## Mitochondrial translation release factor in rescue (MTRFR) in Homo sapiens [Q9H3J6]

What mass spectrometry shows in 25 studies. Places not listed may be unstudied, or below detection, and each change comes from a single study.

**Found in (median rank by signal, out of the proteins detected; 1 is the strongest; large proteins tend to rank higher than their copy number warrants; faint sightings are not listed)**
germinal vesicle oocytes	rank 2300 of 6000 (1 study)
KM12 cells	rank 2300 of 4300 (1 study)
Ishikawa cells	rank 3000 of 6800 (1 study)
EBC-1 cells	rank 3600 of 7100 (1 study)
urothelial cells	rank 4200 of 7500 (1 study)
urothelial cells (Homo sapiens with BK polyomavirus)	rank 4200 of 7500 (1 study)
RC-K8 cells	rank 4800 of 7800 (1 study)
cancer cell lines	rank 4700 of 7300 (1 study)
Merkel cell carcinoma xenograft tumor (Homo sapiens with Mus musculus)	rank 5800 of 11000 (1 study)
iPSC-derived cardiomyocytes	rank 5900 of 11000 (1 study)
K562 cells	rank 4700 of 6900 (3 studies, 3000 to 5000)
renal proximal tubular epithelial cells	rank 5000 of 7500 (1 study)
renal proximal tubular epithelial cells (Homo sapiens with BK polyomavirus)	rank 5000 of 7500 (1 study)
MEL202 R625G-DEG cells	rank 5300 of 7900 (1 study)
NCI-H929 cells	rank 5900 of 8500 (1 study)
ovarian tumor	rank 6200 of 8900 (1 study)

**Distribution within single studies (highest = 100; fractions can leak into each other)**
autonomic ganglia cancer cell lines 100, pancreas cancer cell lines 74, haematopoietic and lymphoid cancer cell lines 73, prostate cancer cell lines 73, down to central nervous system cancer cell lines 39
COG-LL-394h cells 100, ALL-PO cells 94, NALL-1 cells 93, KARPAS-45 cells 84, down to CCRF-SB cells 42

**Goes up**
human HCT116 cells with auxin-inducible degron-tagged UPF1 | auxin-induced UPF1 depletion (12 h) vs DMSO | 2× (n=3)
human HMC3 microglial cells | Torin2 (24 h) vs DMSO | 2.1× (n=3)
human MDA-MB-231BR breast cancer cells | Plasmax vs DMEM culture medium | quantified only in Plasmax (n=3)
human PANC-1 pancreatic carcinoma cells | vvDD-IL2 vaccinia virus infection vs mock | 1.3× (n=4)
PMA-differentiated human THP-1 macrophages | MVA infection (12 h) vs mock-infected (12 h) | 1.4× (n=2)
PMA-differentiated human THP-1 macrophages | MVA infection with cytosine arabinoside (12 h) vs mock-infected (12 h) | 1.4× (n=2)

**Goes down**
primary B cells isolated from human peripheral blood and cultured | EBV infection (2 days) vs uninfected | 1.7× (n=3)
primary B cells isolated from human peripheral blood and cultured | EBV infection (4 days) vs uninfected | 2× (n=3)
primary B cells isolated from human peripheral blood and cultured | EBV infection (7 days) vs uninfected | 1.9× (n=3)
primary B cells isolated from human peripheral blood and cultured | EBV infection (14 days) vs uninfected | 1.8× (n=3)
primary B cells isolated from human peripheral blood and cultured | EBV infection (28 days) vs uninfected | 2× (n=3)
human NCI-H929 multiple myeloma cells | KANSL2 overexpression vs empty-vector control | 1.4× (n=4)
human SW1222 colorectal cancer cells | hypoxia vs normoxia, both at pH 7.4 | 1.9× (n=3)

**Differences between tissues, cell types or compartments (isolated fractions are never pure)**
Homo sapiens CD4+ T cells | nucleus vs cytosol, resting cells | 8.6× higher (n=3)